Metabolites in cerebral cortex of sham-operated rats by positive-mode LC-MS

These rats had sham surgery for the middle cerebral artery occlusion stroke model. They were housed in groups and received vehicle injections. Cortex was dissected on ice, extracted in cold methanol–water and analysed by untargeted reversed-phase LC-MS in positive ion mode.

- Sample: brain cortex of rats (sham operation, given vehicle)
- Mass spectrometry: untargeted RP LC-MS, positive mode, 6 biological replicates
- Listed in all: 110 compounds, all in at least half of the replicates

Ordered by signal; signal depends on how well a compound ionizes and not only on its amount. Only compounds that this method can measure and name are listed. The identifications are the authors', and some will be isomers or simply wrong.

1. Adenosine
2. Nicotinamide
3. Pyroglutamic acid
4. Glutamic acid
5. Glutathione disulfide
6. Choline
7. Glutathione
8. Nicotinic acid
9. Carnitine
10. Creatinine
11. Aspartic acid
12. 7-Ketocholesterol
13. AMP
14. Proline
15. Arabitol
16. Ac-Asp-Glu
17. Adenine
18. N-Acetylaspartic acid
19. Betaine
20. 5'-Methylthioadenosine
21. Mannose 6-phosphate
22. beta-Alanine
23. Tryptophan
24. Arginine
25. Isopalmitic acid
26. Corticosterone
27. Pantothenic acid
28. Xanthine
29. Indole-3-acrylic acid
30. Hypoxanthine
31. Biotin
32. N-Acetylneuraminic acid
33. Tyrosine
34. Riboflavin
35. Leucine
36. Phenylalanine
37. Deoxycholic acid
38. Guanine
39. Betaine aldehyde
40. Phosphoethanolamine
41. Taurine
42. 4-Aminobenzoic acid
43. 4-Hydroxyphenylacetic acid
44. Uridine
45. 3,4-Dihydroxymandelic acid
46. N-Acetylgalactosamine
47. 5-Aminolevulinic acid
48. Threonine
49. cAMP
50. dGMP
51. Desmosterol
52. 2-Oxobutanoic acid
53. Spermidine
54. CAR 17:2
55. Serine
56. Purine
57. Glycine
58. Cholesterol
59. gamma-Glutamylcysteine
60. Glycylglycine
61. N-Acetylglucosamine
62. Ornithine
63. Creatine
64. Trehalose
65. 1-Methylguanidine
66. Allantoin
67. Linoleic acid
68. Glucose 6-phosphate
69. 3-Hydroxyanthranilic acid
70. beta-Pyrazol-1-ylalanine
71. Chenodeoxycholic acid
72. 7alpha-Hydroxycholest-4-en-3-one
73. 5-Methoxytryptophol
74. Glucono-1,5-lactone
75. 3'-AMP
76. Arachidic acid
77. Phosphocreatine
78. N-Methylnicotinic acid
79. Tryptamine
80. Testosterone
81. Methionine
82. Phenethylamine
83. 5-Methylcytosine
84. Tripalmitin
85. 3alpha,7alpha-Dihydroxy-5beta-cholestan-26-oic acid
86. 4-Hydroxyquinoline
87. Cytosine
88. gamma-Linolenic acid
89. Mevalonic acid
90. Octanoic acid
91. 3alpha-Hydroxy-5beta-pregnan-20-one
92. N-Acetylputrescine
93. Phenylacetylglycine
94. Acetic acid
95. Lanosterol
96. 10-Hydroxydecanoic acid
97. 5-Acetylamino-6-amino-3-methyluracil
98. Adipic acid
99. Cortisone
100. 7alpha-Hydroxycholesterol
101. 4-Acetamidobutanoic acid
102. 3-Methyl-2-oxovaleric acid
103. N-Acetylleucine
104. Hydroxyphenyllactic acid
105. alpha-Linolenic acid
106. Estrone
107. Ribitol
108. Dopamine
109. 4-Hydroxymandelic acid
110. Argininosuccinic acid

Adenosine leads by far, followed by nicotinamide, pyroglutamic acid, glutamic acid and oxidised and reduced glutathione. Adenosine and AMP build up quickly from ATP breakdown after death, so their levels depend strongly on how fast the tissue was frozen. Cholesterol ionises poorly in this mode and ranks far lower than its true tissue content.